## PF3D7_1323400 (60S ribosomal protein L23), Plasmodium falciparum

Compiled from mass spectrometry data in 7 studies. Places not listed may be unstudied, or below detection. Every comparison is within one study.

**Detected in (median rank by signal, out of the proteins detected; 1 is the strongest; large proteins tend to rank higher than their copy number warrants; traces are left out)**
• asexual blood stage (Plasmodium falciparum with Homo sapiens); no. 250 of 5900 (1 study)
• cultured cells; no. 210 of 3500 (3 studies, 200 to 320)
• gametocytes; no. 270 of 4300 (1 study)
• cultured cells (Plasmodium falciparum with Homo sapiens); no. 310 of 2500 (1 study)
• stage V gametocytes; no. 1100 of 2300 (1 study)

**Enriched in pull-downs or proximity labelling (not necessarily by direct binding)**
• anti-GFP immunoprecipitates from soluble extracts of Plasmodium falciparum 3D7 late trophozoites and schizonts | GEXP15-HA-GFP IP vs parental strain IP | 2.8-fold (n=3)